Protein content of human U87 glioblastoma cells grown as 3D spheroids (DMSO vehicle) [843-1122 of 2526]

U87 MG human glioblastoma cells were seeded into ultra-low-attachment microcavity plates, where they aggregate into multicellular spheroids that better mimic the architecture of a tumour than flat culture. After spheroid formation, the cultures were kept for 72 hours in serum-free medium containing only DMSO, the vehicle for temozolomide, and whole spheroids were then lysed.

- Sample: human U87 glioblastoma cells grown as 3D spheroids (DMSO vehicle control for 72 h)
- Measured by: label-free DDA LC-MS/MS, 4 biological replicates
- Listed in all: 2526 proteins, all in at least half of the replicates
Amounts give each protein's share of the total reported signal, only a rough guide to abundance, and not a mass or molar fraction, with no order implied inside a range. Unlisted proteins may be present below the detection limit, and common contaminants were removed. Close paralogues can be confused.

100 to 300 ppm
Chitobiosyldiphosphodolichol beta-mannosyltransferase (ALG1); ATP synthase F(0) complex subunit g, mitochondrial (ATP5MG); Seipin (BSCL2); Cyclin-dependent kinase 7 (CDK7); Aspartate--tRNA ligase, cytoplasmic (DARS1); Delta(3,5)-Delta(2,4)-dienoyl-CoA isomerase, mitochondrial (ECH1); Vitamin K-dependent gamma-carboxylase (GGCX); Guanine nucleotide-binding protein G(I)/G(S)/G(T) subunit beta-1 (GNB1); Guanine nucleotide-binding protein-like 1 (GNL1); Glutathione S-transferase theta-1 (GSTT1); DNA replication licensing factor MCM5 (MCM5); Large ribosomal subunit protein uL22m (MRPL22); Vesicle-fusing ATPase (NSF); Protein mono-ADP-ribosyltransferase PARP14 (PARP14); Ras-related protein Rab-14 (RAB14); Secretory carrier-associated membrane protein 2 (SCAMP2); Structural maintenance of chromosomes protein 3 (SMC3); Signal peptidase complex subunit 3 (SPCS3).
Transducin beta-like protein 2 (TBL2); Transmembrane emp24 domain-containing protein 5 (TMED5); Trafficking protein particle complex subunit 11 (TRAPPC11); Tubulin beta-3 chain (TUBB3); Ubiquitin-like modifier-activating enzyme 6 (UBA6).

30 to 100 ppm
Multidrug resistance-associated protein 1 (ABCC1); Medium-chain acyl-CoA ligase ACSF2, mitochondrial (ACSF2); Long-chain-fatty-acid--CoA ligase 1 (ACSL1); Fatty acid CoA ligase Acsl3 (ACSL3); Gamma-adducin (ADD3); Alcohol dehydrogenase class-3 (ADH5); ADP-dependent glucokinase (ADPGK); Protein argonaute-2 (AGO2); 1-acyl-sn-glycerol-3-phosphate acyltransferase delta (AGPAT4); 4-trimethylaminobutyraldehyde dehydrogenase (ALDH9A1); Acidic leucine-rich nuclear phosphoprotein 32 family member B (ANP32B).
AP-1 complex subunit sigma-2 (AP1S2); DNA repair nuclease/redox regulator APEX1 (APEX1); Activating signal cointegrator 1 complex subunit 1 (ASCC1); Asparagine synthetase [glutamine-hydrolyzing] (ASNS); ATPase family AAA domain-containing protein 3A (ATAD3A); Sodium/potassium-transporting ATPase subunit beta-1 (ATP1B1); V-type proton ATPase subunit d 1 (ATP6V0D1); Galactosylgalactosylxylosylprotein 3-beta-glucuronosyltransferase 3 (B3GAT3); Bleomycin hydrolase (BLMH); Basigin (BSG); Calreticulin (CALR).
Adenylyl cyclase-associated protein 1 (CAP1); Cysteine--tRNA ligase, cytoplasmic (CARS1); Probable cysteine--tRNA ligase, mitochondrial (CARS2); Chromobox protein homolog 3 (CBX3); T-complex protein 1 subunit beta (CCT2); CD70 antigen (CD70); Serine/threonine-protein kinase MRCK alpha (CDC42BPA); Cyclin-dependent kinase 1 (CDK1); Ceramide synthase 2 (CERS2); Cilia- and flagella-associated protein 20 (CFAP20); Cofilin-1 (CFL1).
Chitinase domain-containing protein 1 (CHID1); Charged multivesicular body protein 2a (CHMP2A); Protein CLEC16A (CLEC16A); Clustered mitochondria protein homolog (CLUH); Cytosolic non-specific dipeptidase (CNDP2); Protein canopy homolog 2 (CNPY2); Conserved oligomeric Golgi complex subunit 4 (COG4); COP9 signalosome complex subunit 2 (COPS2); Cleavage and polyadenylation specificity factor subunit 7 (CPSF7); Cartilage-associated protein (CRTAP); Beta-catenin-like protein 1 (CTNNBL1).
CTP synthase 1 (CTPS1); Cathepsin B (CTSB); Cullin-2 (CUL2); Deoxycytidine kinase (DCK); Dynactin subunit 3 (DCTN3); ATP-dependent RNA helicase DDX1 (DDX1); Probable ATP-dependent RNA helicase DDX5 (DDX5); ATP-dependent RNA helicase DHX30 (DHX30); Pre-mRNA-splicing factor ATP-dependent RNA helicase PRP16 (DHX38); Protein diaphanous homolog 1 (DIAPH1); Dedicator of cytokinesis protein 10 (DOCK10).
Dedicator of cytokinesis protein 7 (DOCK7); Dipeptidyl peptidase 9 (DPP9); Enoyl-CoA hydratase, mitochondrial (ECHS1); Endothelial differentiation-related factor 1 (EDF1); EF-hand domain-containing protein D2 (EFHD2); Epidermal growth factor receptor (EGFR); EH domain-containing protein 2 (EHD2); Eukaryotic translation initiation factor 1A, X-chromosomal (EIF1AX); Translation initiation factor eIF2B subunit epsilon (EIF2B5); Eukaryotic translation initiation factor 3 subunit M (EIF3M); Eukaryotic translation initiation factor 4E (EIF4E).
Eukaryotic translation initiation factor 4 gamma 2 (EIF4G2); Eukaryotic translation initiation factor 5 (EIF5); ELMO domain-containing protein 2 (ELMOD2); Elongator complex protein 1 (ELP1); ER membrane protein complex subunit 2 (EMC2); Emerin (EMD); Band 4.1-like protein 1 (EPB41L1); Endoplasmic reticulum metallopeptidase 1 (ERMP1); Electron transfer flavoprotein subunit beta (ETFB); Exocyst complex component 6B (EXOC6B); Phenylalanine--tRNA ligase alpha subunit (FARSA).
Fermitin family homolog 2 (FERMT2); Ketosamine-3-kinase (FN3KRP); Protein furry homolog-like (FRYL); Fascin (FSCN1); FUN14 domain-containing protein 2 (FUNDC2); Gamma-aminobutyric acid receptor-associated protein (GABARAP); Galactose mutarotase (GALM); GTPase-activating protein and VPS9 domain-containing protein 1 (GAPVD1); Trifunctional purine biosynthetic protein adenosine-3 (GART); Glutamate dehydrogenase 1, mitochondrial (GLUD1); Glucosamine-6-phosphate deaminase 1 (GNPDA1).
General transcription factor 3C polypeptide 1 (GTF3C1); Beta-glucuronidase (GUSB); Glycogenin-1 (GYG1); Very-long-chain (3R)-3-hydroxyacyl-CoA dehydratase 2 (HACD2); Histone acetyltransferase type B catalytic subunit (HAT1); Beta-hexosaminidase subunit beta (HEXB); High mobility group protein B1 (HMGB1); High mobility group protein B2 (HMGB2); High mobility group protein B3 (HMGB3); Hippocalcin-like protein 1 (HPCAL1); Stress-70 protein, mitochondrial (HSPA9).
10 kDa heat shock protein, mitochondrial (HSPE1); Serine protease HTRA1 (HTRA1); Isocitrate dehydrogenase [NADP] cytoplasmic (IDH1); Interleukin enhancer-binding factor 3 (ILF3); MICOS complex subunit MIC60 (IMMT); Integrin alpha-2 (ITGA2); Integrin alpha-3 (ITGA3); Integrin alpha-5 (ITGA5); Inositol 1,4,5-trisphosphate-gated calcium channel ITPR3 (ITPR3); Calcium-activated potassium channel subunit alpha-1 (KCNMA1); Kinesin-like protein KIF13B (KIF13B).
Kinesin-1 heavy chain (KIF5B); Importin subunit alpha-3 (KPNA4); Kinectin (KTN1); La-related protein 1 (LARP1); Leucine carboxyl methyltransferase 1 (LCMT1); Galectin-3-binding protein (LGALS3BP); Protein LLP homolog (LLPH); Leukotriene A-4 hydrolase (LTA4H); Putative RNA-binding protein Luc7-like 2 (LUC7L2); Luc7-like protein 3 (LUC7L3); Alpha-mannosidase 2 (MAN2A1).
Amine oxidase [flavin-containing] A (MAOA); Microtubule-associated protein 1A (MAP1A); Dual specificity mitogen-activated protein kinase kinase 6 (MAP2K6); Mitogen-activated protein kinase 1 (MAPK1); DNA replication licensing factor MCM2 (MCM2); DNA replication licensing factor MCM3 (MCM3); DNA replication licensing factor MCM4 (MCM4); DNA replication licensing factor MCM6 (MCM6); Malate dehydrogenase, mitochondrial (MDH2); Helicase MOV-10 (MOV10); Large ribosomal subunit protein uL15m (MRPL15).
Protein LYRIC (MTDH); C-1-tetrahydrofolate synthase, cytoplasmic (MTHFD1); Mitoregulin (MTLN); Metaxin-2 (MTX2); Unconventional myosin-Va (MYO5A); N-alpha-acetyltransferase 25, NatB auxiliary subunit (NAA25); Glutamine-dependent NAD(+) synthetase (NADSYN1); Nucleosome assembly protein 1-like 4 (NAP1L4); Nuclear autoantigenic sperm protein (NASP); BOS complex subunit NCLN (NCLN); NADH dehydrogenase [ubiquinone] 1 beta subcomplex subunit 11, mitochondrial (NDUFB11).
NADH dehydrogenase [ubiquinone] iron-sulfur protein 3, mitochondrial (NDUFS3); MKI67 FHA domain-interacting nucleolar phosphoprotein (NIFK); NAD(P) transhydrogenase, mitochondrial (NNT); Nucleolar complex protein 3 homolog (NOC3L); Nucleolar protein 56 (NOP56); NPC intracellular cholesterol transporter 1 (NPC1); 5'-nucleotidase domain-containing protein 1 (NT5DC1); Nuclear mitotic apparatus protein 1 (NUMA1); Nuclear pore complex protein Nup160 (NUP160); Nucleoporin NUP188 (NUP188); Dynamin-like GTPase OPA1, mitochondrial (OPA1).
Prolyl 4-hydroxylase subunit alpha-2 (P4HA2); Proliferation-associated protein 2G4 (PA2G4); Pre-B-cell leukemia transcription factor-interacting protein 1 (PBXIP1); PCI domain-containing protein 2 (PCID2); Platelet-derived growth factor receptor beta (PDGFRB); Phosphatidylethanolamine-binding protein 1 (PEBP1); Xaa-Pro dipeptidase (PEPD); Phosphoribosylformylglycinamidine synthase (PFAS); ATP-dependent 6-phosphofructokinase, muscle type (PFKM); GPI-anchor transamidase (PIGK); 1-phosphatidylinositol 4,5-bisphosphate phosphodiesterase gamma-1 (PLCG1).
Pleiotropic regulator 1 (PLRG1); Mitochondrial-processing peptidase subunit alpha (PMPCA); Serine/threonine-protein phosphatase PP1-alpha catalytic subunit (PPP1CA); Serine/threonine-protein phosphatase 2A 55 kDa regulatory subunit B alpha isoform (PPP2R2A); Serine/threonine-protein phosphatase 6 catalytic subunit (PPP6C); PRA1 family protein 2 (PRAF2); Thioredoxin-dependent peroxide reductase, mitochondrial (PRDX3); Glucosidase 2 subunit beta (PRKCSH); Serine/threonine-protein kinase PRP4 homolog (PRP4K); Proteasome subunit alpha type-4 (PSMA4); 26S proteasome regulatory subunit 4 (PSMC1).
26S proteasome non-ATPase regulatory subunit 4 (PSMD4); 26S proteasome non-ATPase regulatory subunit 7 (PSMD7); Proteasome activator complex subunit 2 (PSME2); Tyrosine-protein phosphatase non-receptor type 11 (PTPN11); Ras-related protein Rab-34 (RAB34); Rab3 GTPase-activating protein catalytic subunit (RAB3GAP1); Ras-related protein Rab-5A (RAB5A); RNA-binding protein 39 (RBM39); Receptor expression-enhancing protein 5 (REEP5); GTP-binding protein Rheb (RHEB); Chaperone Ric-8A (RIC8A).
E3 ubiquitin-protein ligase RNF170 (RNF170); Rho-associated protein kinase 1 (ROCK1); Large ribosomal subunit protein uL11 (RPL12); Large ribosomal subunit protein eL39 (RPL39); Ribosomal protein uL30-like (RPL7L1); Large ribosomal subunit protein uL10 (RPLP0); Small ribosomal subunit protein uS11 (RPS14); Small ribosomal subunit protein eS17 (RPS17); Small ribosomal subunit protein uS14 (RPS29); Small ribosomal subunit protein uS2 (RPSA); Ribonucleoside-diphosphate reductase large subunit (RRM1).
Ribonucleoside-diphosphate reductase subunit M2 B (RRM2B); Serine--tRNA ligase, cytoplasmic (SARS1); Lysosome membrane protein 2 (SCARB2); Protein transport protein Sec24C (SEC24C); Septin-10 (SEPTIN10); Stress-associated endoplasmic reticulum protein 1 (SERP1); S-phase kinase-associated protein 1 (SKP1); Electrogenic aspartate/glutamate antiporter SLC25A13, mitochondrial (SLC25A13); SAFB-like transcription modulator (SLTM); Structural maintenance of chromosomes flexible hinge domain-containing protein 1 (SMCHD1); Serine/threonine-protein kinase SMG1 (SMG1).
Spermine synthase (SMS); WD40 repeat-containing protein SMU1 (SMU1); Small nuclear ribonucleoprotein Sm D1 (SNRPD1); Small nuclear ribonucleoprotein Sm D2 (SNRPD2); Snurportin-1 (SNUPN); C-Jun-amino-terminal kinase-interacting protein 4 (SPAG9); Signal peptidase complex subunit 2 (SPCS2); Spermidine synthase (SRM); Signal recognition particle subunit SRP68 (SRP68); SRSF protein kinase 1 (SRPK1); Signal recognition particle receptor subunit beta (SRPRB).
Serrate RNA effector molecule homolog (SRRT); Serine/arginine-rich splicing factor 2 (SRSF2); Activated RNA polymerase II transcriptional coactivator p15 (SUB1); FACT complex subunit SPT16 (SUPT16H); TBC1 domain family member 4 (TBC1D4); Tubulin-specific chaperone D (TBCD); Serine/threonine-protein kinase TBK1 (TBK1); Transcription elongation regulator 1 (TCERG1); Thyroid hormone receptor-associated protein 3 (THRAP3); tRNA (guanine(6)-N(2))-methyltransferase THUMP3 (THUMPD3); Transmembrane protein 41B (TMEM41B).
Transmembrane protein 43 (TMEM43); Thioredoxin-related transmembrane protein 2 (TMX2); DNA topoisomerase 2-beta (TOP2B); EKC/KEOPS complex subunit TP53RK (TP53RK); Tropomyosin alpha-1 chain (TPM1); Tripeptidyl-peptidase 2 (TPP2); Transcription intermediary factor 1-beta (TRIM28); CCA tRNA nucleotidyltransferase 1, mitochondrial (TRNT1); Tubulin--tyrosine ligase-like protein 12 (TTLL12); Tubulin alpha-4A chain (TUBA4A); Tubulin beta chain (TUBB).
Splicing factor U2AF 35 kDa subunit (U2AF1); NEDD8-conjugating enzyme Ubc12 (UBE2M); Regulator of nonsense transcripts 2 (UPF2); Ubiquitin carboxyl-terminal hydrolase 15 (USP15); Ubiquitin carboxyl-terminal hydrolase 47 (USP47); Ubiquitin carboxyl-terminal hydrolase 5 (USP5); Protein VAC14 homolog (VAC14); Vinculin (VCL); Non-selective voltage-gated ion channel VDAC1 (VDAC1); Vacuole membrane protein 1 (VMP1); Protein wntless homolog (WLS).
Exportin-7 (XPO7); Tyrosine--tRNA ligase, cytoplasmic (YARS1); Y-box-binding protein 1 (YBX1); Zinc finger CCCH domain-containing protein 13 (ZC3H13).